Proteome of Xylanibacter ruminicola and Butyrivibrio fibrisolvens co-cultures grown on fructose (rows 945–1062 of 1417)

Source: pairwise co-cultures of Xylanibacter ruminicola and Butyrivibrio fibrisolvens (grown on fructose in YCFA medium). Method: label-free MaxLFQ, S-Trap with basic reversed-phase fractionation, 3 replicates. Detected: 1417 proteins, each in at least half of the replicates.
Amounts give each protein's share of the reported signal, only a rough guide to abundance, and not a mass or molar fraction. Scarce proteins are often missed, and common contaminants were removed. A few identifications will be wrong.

{"gene or accession": "SHI89870.1", "protein name": "uncharacterized protein SAMN02745229_03801", "matched species": "Butyrivibrio fibrisolvens", "amount (ppm)": 79, "found in": "3/3"}
{"gene or accession": "SHI94798.1", "protein name": "UTP-glucose-1-phosphate uridylyltransferase", "matched species": "Butyrivibrio fibrisolvens", "amount (ppm)": 78, "found in": "3/3"}
{"gene or accession": "SHI91550.1", "protein name": "ABC-2 type transport system ATP-binding protein", "matched species": "Butyrivibrio fibrisolvens", "amount (ppm)": 78, "found in": "3/3"}
{"gene or accession": "SHI20554.1", "protein name": "hypothetical protein SAMN02745229_02067", "matched species": "Butyrivibrio fibrisolvens", "amount (ppm)": 78, "found in": "3/3"}
{"gene or accession": "SHI03810.1", "protein name": "dTDP-4-amino-4,6-dideoxygalactose transaminase", "matched species": "Butyrivibrio fibrisolvens", "amount (ppm)": 78, "found in": "3/3"}
{"gene or accession": "SHI23258.1", "protein name": "radical SAM family uncharacterized protein", "matched species": "Butyrivibrio fibrisolvens", "amount (ppm)": 78, "found in": "3/3"}
{"gene or accession": "SHI12961.1", "protein name": "hydrogenase expression/formation protein HypE", "matched species": "Butyrivibrio fibrisolvens", "amount (ppm)": 78, "found in": "3/3"}
{"gene or accession": "SHH48159.1", "protein name": "16S rRNA processing protein RimM", "matched species": "Butyrivibrio fibrisolvens", "amount (ppm)": 78, "found in": "3/3"}
{"gene or accession": "SHH85878.1", "protein name": "Beta-xylosidase", "matched species": "Butyrivibrio fibrisolvens", "amount (ppm)": 78, "found in": "3/3"}
{"gene or accession": "SHI32913.1", "protein name": "Glycosyl transferase family 11", "matched species": "Butyrivibrio fibrisolvens", "amount (ppm)": 78, "found in": "3/3"}
{"gene or accession": "SHH42051.1", "protein name": "zinc-ribbon domain-containing protein", "matched species": "Butyrivibrio fibrisolvens", "amount (ppm)": 77, "found in": "3/3"}
{"gene or accession": "SHH94440.1", "protein name": "cytidine deaminase", "matched species": "Butyrivibrio fibrisolvens", "amount (ppm)": 77, "found in": "3/3"}
{"gene or accession": "SHI26933.1", "protein name": "poly-gamma-glutamate synthesis protein (capsule biosynthesis protein)", "matched species": "Butyrivibrio fibrisolvens", "amount (ppm)": 77, "found in": "3/3"}
{"gene or accession": "SHI38486.1", "protein name": "alpha-galactosidase", "matched species": "Butyrivibrio fibrisolvens", "amount (ppm)": 77, "found in": "3/3"}
{"gene or accession": "SHH13067.1", "protein name": "conserved hypothetical protein, ribA/ribD-fused", "matched species": "Butyrivibrio fibrisolvens", "amount (ppm)": 76, "found in": "3/3"}
{"gene or accession": "SHI76377.1", "protein name": "TRAP transporter, 4TM/12TM fusion protein", "matched species": "Butyrivibrio fibrisolvens", "amount (ppm)": 76, "found in": "2/3"}
{"gene or accession": "SHI47229.1", "protein name": "hypothetical protein SAMN02745229_03148", "matched species": "Butyrivibrio fibrisolvens", "amount (ppm)": 75, "found in": "3/3"}
{"gene or accession": "SHI94539.1", "protein name": "amino acid adenylation domain-containing protein", "matched species": "Butyrivibrio fibrisolvens", "amount (ppm)": 75, "found in": "3/3"}
{"gene or accession": "SHJ04042.1", "protein name": "Right handed beta helix region", "matched species": "Butyrivibrio fibrisolvens", "amount (ppm)": 75, "found in": "3/3"}
{"gene or accession": "SHI25466.1", "protein name": "acetylornithine/N-succinyldiaminopimelate aminotransferase", "matched species": "Butyrivibrio fibrisolvens", "amount (ppm)": 75, "found in": "3/3"}
{"gene or accession": "SHI15286.1", "protein name": "hypothetical protein SAMN02745229_01690", "matched species": "Butyrivibrio fibrisolvens", "amount (ppm)": 75, "found in": "3/3"}
{"gene or accession": "SHH04374.1", "protein name": "hypothetical protein SAMN02745229_00074", "matched species": "Butyrivibrio fibrisolvens", "amount (ppm)": 75, "found in": "3/3"}
{"gene or accession": "SHH90585.1", "protein name": "4-methyl-5(b-hydroxyethyl)-thiazole monophosphate biosynthesis", "matched species": "Butyrivibrio fibrisolvens", "amount (ppm)": 75, "found in": "3/3"}
{"gene or accession": "SHH48893.1", "protein name": "zinc-ribbon domain-containing protein", "matched species": "Butyrivibrio fibrisolvens", "amount (ppm)": 75, "found in": "3/3"}
{"gene or accession": "SHI03273.1", "protein name": "Glycosyltransferase involved in cell wall bisynthesis", "matched species": "Butyrivibrio fibrisolvens", "amount (ppm)": 75, "found in": "3/3"}
{"gene or accession": "xyn10D-fae1A", "protein name": "Endo-1,4-beta-xylanase/feruloyl esterase", "matched species": "Xylanibacter ruminicola", "amount (ppm)": 75, "found in": "3/3"}
{"gene or accession": "SHI73051.1", "protein name": "ABC-2 type transport system ATP-binding protein", "matched species": "Butyrivibrio fibrisolvens", "amount (ppm)": 74, "found in": "3/3"}
{"gene or accession": "SHH82384.1", "protein name": "cyclase", "matched species": "Butyrivibrio fibrisolvens", "amount (ppm)": 74, "found in": "3/3"}
{"gene or accession": "SHI18591.1", "protein name": "beta-glucosidase", "matched species": "Butyrivibrio fibrisolvens", "amount (ppm)": 74, "found in": "3/3"}
{"gene or accession": "SHI90297.1", "protein name": "23S rRNA (adenine2503-C2)-methyltransferase", "matched species": "Butyrivibrio fibrisolvens", "amount (ppm)": 74, "found in": "3/3"}
{"gene or accession": "SHI72841.1", "protein name": "serine O-acetyltransferase", "matched species": "Butyrivibrio fibrisolvens", "amount (ppm)": 74, "found in": "3/3"}
{"gene or accession": "SHI32531.1", "protein name": "Glycosyl transferase family 2", "matched species": "Butyrivibrio fibrisolvens", "amount (ppm)": 73, "found in": "2/3"}
{"gene or accession": "SHI25099.1", "protein name": "Diadenosine tetraphosphate (Ap4A) hydrolase", "matched species": "Butyrivibrio fibrisolvens", "amount (ppm)": 73, "found in": "3/3"}
{"gene or accession": "SHI80624.1", "protein name": "Methyl-accepting chemotaxis protein", "matched species": "Butyrivibrio fibrisolvens", "amount (ppm)": 73, "found in": "3/3"}
{"gene or accession": "SHJ02962.1", "protein name": "Diadenosine tetraphosphate (Ap4A) hydrolase", "matched species": "Butyrivibrio fibrisolvens", "amount (ppm)": 73, "found in": "2/3"}
{"gene or accession": "SHH04490.1", "protein name": "2-phosphosulfolactate phosphatase", "matched species": "Butyrivibrio fibrisolvens", "amount (ppm)": 73, "found in": "3/3"}
{"gene or accession": "SHH87959.1", "protein name": "ribonuclease HI", "matched species": "Butyrivibrio fibrisolvens", "amount (ppm)": 73, "found in": "2/3"}
{"gene or accession": "SHH06230.1", "protein name": "peroxiredoxin Q/BCP", "matched species": "Butyrivibrio fibrisolvens", "amount (ppm)": 72, "found in": "3/3"}
{"gene or accession": "SHI91511.1", "protein name": "Putative TM nitroreductase", "matched species": "Butyrivibrio fibrisolvens", "amount (ppm)": 72, "found in": "3/3"}
{"gene or accession": "SHI04653.1", "protein name": "replicative DNA helicase", "matched species": "Butyrivibrio fibrisolvens", "amount (ppm)": 72, "found in": "3/3"}
{"gene or accession": "SHI11175.1", "protein name": "2-isopropylmalate synthase", "matched species": "Butyrivibrio fibrisolvens", "amount (ppm)": 72, "found in": "3/3"}
{"gene or accession": "SHJ02510.1", "protein name": "zinc-ribbon domain-containing protein", "matched species": "Butyrivibrio fibrisolvens", "amount (ppm)": 72, "found in": "2/3"}
{"gene or accession": "SHI25246.1", "protein name": "ATP-binding cassette, subfamily B", "matched species": "Butyrivibrio fibrisolvens", "amount (ppm)": 72, "found in": "3/3"}
{"gene or accession": "SHI12648.1", "protein name": "Carbon starvation protein CstA", "matched species": "Butyrivibrio fibrisolvens", "amount (ppm)": 72, "found in": "3/3"}
{"gene or accession": "SHI22471.1", "protein name": "L-glyceraldehyde 3-phosphate reductase", "matched species": "Butyrivibrio fibrisolvens", "amount (ppm)": 72, "found in": "3/3"}
{"gene or accession": "SHI03554.1", "protein name": "UDP-4-amino-4-deoxy-L-arabinose formyltransferase / UDP-glucuronic acid dehydrogenase (UDP-4-keto-hexauronic acid decarboxylating)", "matched species": "Butyrivibrio fibrisolvens", "amount (ppm)": 72, "found in": "3/3"}
{"gene or accession": "SHI97927.1", "protein name": "protein of unknown function", "matched species": "Butyrivibrio fibrisolvens", "amount (ppm)": 72, "found in": "2/3"}
{"gene or accession": "SHH14371.1", "protein name": "phosphopantothenoylcysteine decarboxylase / phosphopantothenate--cysteine ligase", "matched species": "Butyrivibrio fibrisolvens", "amount (ppm)": 72, "found in": "3/3"}
{"gene or accession": "SHI26057.1", "protein name": "CubicO group peptidase, beta-lactamase class C family", "matched species": "Butyrivibrio fibrisolvens", "amount (ppm)": 72, "found in": "3/3"}
{"gene or accession": "SHH48930.1", "protein name": "alcohol dehydrogenase", "matched species": "Butyrivibrio fibrisolvens", "amount (ppm)": 72, "found in": "3/3"}
{"gene or accession": "SHI59779.1", "protein name": "23S rRNA (cytidine1920-2'-O)/16S rRNA (cytidine1409-2'-O)-methyltransferase", "matched species": "Butyrivibrio fibrisolvens", "amount (ppm)": 72, "found in": "3/3"}
{"gene or accession": "SHI32402.1", "protein name": "hypothetical protein SAMN02745229_02905", "matched species": "Butyrivibrio fibrisolvens", "amount (ppm)": 71, "found in": "2/3"}
{"gene or accession": "SHI04682.1", "protein name": "c-di-AMP phosphodiesterase, consists of a GGDEF-like and DHH domains", "matched species": "Butyrivibrio fibrisolvens", "amount (ppm)": 71, "found in": "3/3"}
{"gene or accession": "SHI20643.1", "protein name": "Protein of unknown function", "matched species": "Butyrivibrio fibrisolvens", "amount (ppm)": 71, "found in": "2/3"}
{"gene or accession": "SHI40120.1", "protein name": "beta-galactosidase", "matched species": "Butyrivibrio fibrisolvens", "amount (ppm)": 71, "found in": "3/3"}
{"gene or accession": "SHH83003.1", "protein name": "Cysteine-rich secretory protein family protein", "matched species": "Butyrivibrio fibrisolvens", "amount (ppm)": 71, "found in": "3/3"}
{"gene or accession": "SHI17574.1", "protein name": "ribosomal-protein-alanine acetyltransferase/tRNA threonylcarbamoyl adenosine modification protein YeaZ,TIGR03725", "matched species": "Butyrivibrio fibrisolvens", "amount (ppm)": 71, "found in": "3/3"}
{"gene or accession": "SHJ06721.1", "protein name": "hypothetical protein SAMN02745229_04050", "matched species": "Butyrivibrio fibrisolvens", "amount (ppm)": 71, "found in": "3/3"}
{"gene or accession": "SHH53409.1", "protein name": "Protein of unknown function", "matched species": "Butyrivibrio fibrisolvens", "amount (ppm)": 70, "found in": "3/3"}
{"gene or accession": "SHI05059.1", "protein name": "hypothetical protein SAMN02745229_01419", "matched species": "Butyrivibrio fibrisolvens", "amount (ppm)": 70, "found in": "2/3"}
{"gene or accession": "SHI49907.1", "protein name": "8-oxo-dGTP pyrophosphatase MutT, NUDIX family", "matched species": "Butyrivibrio fibrisolvens", "amount (ppm)": 70, "found in": "3/3"}
{"gene or accession": "SHI16806.1", "protein name": "beta-N-acetylhexosaminidase", "matched species": "Butyrivibrio fibrisolvens", "amount (ppm)": 70, "found in": "3/3"}
{"gene or accession": "SHI98181.1", "protein name": "ATP-dependent Clp protease ATP-binding subunit ClpB", "matched species": "Butyrivibrio fibrisolvens", "amount (ppm)": 70, "found in": "3/3"}
{"gene or accession": "SHI73318.1", "protein name": "DNA-binding transcriptional activator of the SARP family", "matched species": "Butyrivibrio fibrisolvens", "amount (ppm)": 70, "found in": "3/3"}
{"gene or accession": "SHH67655.1", "protein name": "beta-glucosidase", "matched species": "Butyrivibrio fibrisolvens", "amount (ppm)": 70, "found in": "3/3"}
{"gene or accession": "SHH88049.1", "protein name": "diguanylate cyclase (GGDEF) domain-containing protein", "matched species": "Butyrivibrio fibrisolvens", "amount (ppm)": 70, "found in": "3/3"}
{"gene or accession": "SHH42285.1", "protein name": "Uncharacterized conserved protein, DUF1015 family", "matched species": "Butyrivibrio fibrisolvens", "amount (ppm)": 70, "found in": "3/3"}
{"gene or accession": "SHI25059.1", "protein name": "Acetyltransferase (GNAT) domain-containing protein", "matched species": "Butyrivibrio fibrisolvens", "amount (ppm)": 69, "found in": "3/3"}
{"gene or accession": "SHH46371.1", "protein name": "hypothetical protein SAMN02745229_00503", "matched species": "Butyrivibrio fibrisolvens", "amount (ppm)": 69, "found in": "3/3"}
{"gene or accession": "SHI58378.1", "protein name": "undecaprenyl diphosphate synthase", "matched species": "Butyrivibrio fibrisolvens", "amount (ppm)": 69, "found in": "3/3"}
{"gene or accession": "SHI46784.1", "protein name": "hypothetical protein SAMN02745229_03136", "matched species": "Butyrivibrio fibrisolvens", "amount (ppm)": 69, "found in": "3/3"}
{"gene or accession": "SHI27649.1", "protein name": "", "matched species": "Butyrivibrio fibrisolvens", "amount (ppm)": 69, "found in": "2/3"}
{"gene or accession": "SHI25113.1", "protein name": "TIGR04076 family protein", "matched species": "Butyrivibrio fibrisolvens", "amount (ppm)": 69, "found in": "2/3"}
{"gene or accession": "SHH70651.1", "protein name": "hypothetical protein SAMN02745229_00885", "matched species": "Butyrivibrio fibrisolvens", "amount (ppm)": 69, "found in": "3/3"}
{"gene or accession": "SHI48439.1", "protein name": "ABC-type transport system involved in cytochrome bd biosynthesis, ATPase and permease components", "matched species": "Butyrivibrio fibrisolvens", "amount (ppm)": 69, "found in": "3/3"}
{"gene or accession": "SHI21763.1", "protein name": "enolase", "matched species": "Butyrivibrio fibrisolvens", "amount (ppm)": 68, "found in": "3/3"}
{"gene or accession": "SHI15921.1", "protein name": "GTP pyrophosphokinase", "matched species": "Butyrivibrio fibrisolvens", "amount (ppm)": 68, "found in": "3/3"}
{"gene or accession": "SHH56267.1", "protein name": "tripartite ATP-independent transporter solute receptor, DctP family", "matched species": "Butyrivibrio fibrisolvens", "amount (ppm)": 68, "found in": "3/3"}
{"gene or accession": "SHI28655.1", "protein name": "GDSL-like Lipase/Acylhydrolase family protein", "matched species": "Butyrivibrio fibrisolvens", "amount (ppm)": 68, "found in": "3/3"}
{"gene or accession": "SHI99331.1", "protein name": "capsular exopolysaccharide family", "matched species": "Butyrivibrio fibrisolvens", "amount (ppm)": 68, "found in": "3/3"}
{"gene or accession": "SHI42067.1", "protein name": "23S rRNA (cytosine1962-C5)-methyltransferase", "matched species": "Butyrivibrio fibrisolvens", "amount (ppm)": 67, "found in": "3/3"}
{"gene or accession": "SHI12732.1", "protein name": "Cellulose biosynthesis protein BcsQ", "matched species": "Butyrivibrio fibrisolvens", "amount (ppm)": 67, "found in": "3/3"}
{"gene or accession": "SHI29587.1", "protein name": "5'-nucleotidase /3'-nucleotidase /exopolyphosphatase", "matched species": "Butyrivibrio fibrisolvens", "amount (ppm)": 67, "found in": "3/3"}
{"gene or accession": "SHI24205.1", "protein name": "NAD(P)H-hydrate epimerase", "matched species": "Butyrivibrio fibrisolvens", "amount (ppm)": 67, "found in": "3/3"}
{"gene or accession": "SHI21856.1", "protein name": "Acetyltransferase (GNAT) family protein", "matched species": "Butyrivibrio fibrisolvens", "amount (ppm)": 67, "found in": "3/3"}
{"gene or accession": "SHI02979.1", "protein name": "radical SAM additional 4Fe4S-binding SPASM domain-containing protein", "matched species": "Butyrivibrio fibrisolvens", "amount (ppm)": 66, "found in": "3/3"}
{"gene or accession": "SHH84717.1", "protein name": "alpha-D-xyloside xylohydrolase", "matched species": "Butyrivibrio fibrisolvens", "amount (ppm)": 66, "found in": "3/3"}
{"gene or accession": "SHI21804.1", "protein name": "Acetyltransferase (GNAT) family protein", "matched species": "Butyrivibrio fibrisolvens", "amount (ppm)": 66, "found in": "3/3"}
{"gene or accession": "SHI95652.1", "protein name": "asparagine synthase (glutamine-hydrolysing)", "matched species": "Butyrivibrio fibrisolvens", "amount (ppm)": 66, "found in": "3/3"}
{"gene or accession": "SHI95733.1", "protein name": "glutamate synthase (ferredoxin)", "matched species": "Butyrivibrio fibrisolvens", "amount (ppm)": 66, "found in": "3/3"}
{"gene or accession": "SHH04335.1", "protein name": "Glycosyl hydrolases family 43", "matched species": "Butyrivibrio fibrisolvens", "amount (ppm)": 66, "found in": "2/3"}
{"gene or accession": "SHH67627.1", "protein name": "Phosphoserine phosphatase", "matched species": "Butyrivibrio fibrisolvens", "amount (ppm)": 66, "found in": "3/3"}
{"gene or accession": "SHI27422.1", "protein name": "protein-tyrosine phosphatase", "matched species": "Butyrivibrio fibrisolvens", "amount (ppm)": 66, "found in": "3/3"}
{"gene or accession": "SHH47680.1", "protein name": "ribonuclease-3", "matched species": "Butyrivibrio fibrisolvens", "amount (ppm)": 66, "found in": "3/3"}
{"gene or accession": "SHH06029.1", "protein name": "L-lactate dehydrogenase", "matched species": "Butyrivibrio fibrisolvens", "amount (ppm)": 65, "found in": "3/3"}
{"gene or accession": "SHH82358.1", "protein name": "glutamine amidotransferase", "matched species": "Butyrivibrio fibrisolvens", "amount (ppm)": 65, "found in": "3/3"}
{"gene or accession": "SHH56809.1", "protein name": "DNA-binding transcriptional regulator, MerR family", "matched species": "Butyrivibrio fibrisolvens", "amount (ppm)": 65, "found in": "3/3"}
{"gene or accession": "SHH68005.1", "protein name": "DNA mismatch repair protein MutS2", "matched species": "Butyrivibrio fibrisolvens", "amount (ppm)": 65, "found in": "3/3"}
{"gene or accession": "SHH42400.1", "protein name": "Acyl-CoA synthetase (AMP-forming)/AMP-acid ligase II", "matched species": "Butyrivibrio fibrisolvens", "amount (ppm)": 65, "found in": "3/3"}
{"gene or accession": "SHI48706.1", "protein name": "P-loop protein of unknown function", "matched species": "Butyrivibrio fibrisolvens", "amount (ppm)": 64, "found in": "3/3"}
{"gene or accession": "SHI25410.1", "protein name": "EDD domain protein, DegV family", "matched species": "Butyrivibrio fibrisolvens", "amount (ppm)": 64, "found in": "3/3"}
{"gene or accession": "SHI45841.1", "protein name": "hypothetical protein SAMN02745229_03113", "matched species": "Butyrivibrio fibrisolvens", "amount (ppm)": 64, "found in": "3/3"}
{"gene or accession": "SHI96506.1", "protein name": "Site-specific DNA recombinase", "matched species": "Butyrivibrio fibrisolvens", "amount (ppm)": 64, "found in": "3/3"}
{"gene or accession": "SHI62379.1", "protein name": "zinc-ribbon domain-containing protein", "matched species": "Butyrivibrio fibrisolvens", "amount (ppm)": 64, "found in": "3/3"}
{"gene or accession": "SHI20021.1", "protein name": "branched-chain amino acid transport system ATP-binding protein", "matched species": "Butyrivibrio fibrisolvens", "amount (ppm)": 64, "found in": "3/3"}
{"gene or accession": "SHI27734.1", "protein name": "PH domain-containing protein", "matched species": "Butyrivibrio fibrisolvens", "amount (ppm)": 64, "found in": "2/3"}
{"gene or accession": "SHI28415.1", "protein name": "acetolactate synthase-1/2/3 large subunit", "matched species": "Butyrivibrio fibrisolvens", "amount (ppm)": 63, "found in": "3/3"}
{"gene or accession": "SHH48122.1", "protein name": "tRNA (guanine37-N1)-methyltransferase", "matched species": "Butyrivibrio fibrisolvens", "amount (ppm)": 63, "found in": "3/3"}
{"gene or accession": "SHI16050.1", "protein name": "Putative transposase, YhgA-like", "matched species": "Butyrivibrio fibrisolvens", "amount (ppm)": 63, "found in": "3/3"}
{"gene or accession": "SHI20589.1", "protein name": "putative protease", "matched species": "Butyrivibrio fibrisolvens", "amount (ppm)": 62, "found in": "3/3"}
{"gene or accession": "SHI43823.1", "protein name": "dihydroorotase", "matched species": "Butyrivibrio fibrisolvens", "amount (ppm)": 62, "found in": "3/3"}
{"gene or accession": "SHH06891.1", "protein name": "hypothetical protein SAMN02745229_00142", "matched species": "Butyrivibrio fibrisolvens", "amount (ppm)": 62, "found in": "3/3"}
{"gene or accession": "SHI77873.1", "protein name": "F-type H+-transporting ATPase subunit epsilon", "matched species": "Butyrivibrio fibrisolvens", "amount (ppm)": 62, "found in": "3/3"}
{"gene or accession": "SHJ01379.1", "protein name": "polar amino acid transport system substrate-binding protein", "matched species": "Butyrivibrio fibrisolvens", "amount (ppm)": 62, "found in": "3/3"}
{"gene or accession": "SHI23314.1", "protein name": "hypothetical protein SAMN02745229_02270", "matched species": "Butyrivibrio fibrisolvens", "amount (ppm)": 62, "found in": "3/3"}
{"gene or accession": "SHH52459.1", "protein name": "ATP-binding cassette, subfamily B", "matched species": "Butyrivibrio fibrisolvens", "amount (ppm)": 62, "found in": "3/3"}
{"gene or accession": "SHH49143.1", "protein name": "methyl-accepting chemotaxis protein", "matched species": "Butyrivibrio fibrisolvens", "amount (ppm)": 62, "found in": "3/3"}
{"gene or accession": "SHH56310.1", "protein name": "Response regulator containing CheY-like receiver domain and AraC-type DNA-binding domain", "matched species": "Butyrivibrio fibrisolvens", "amount (ppm)": 62, "found in": "3/3"}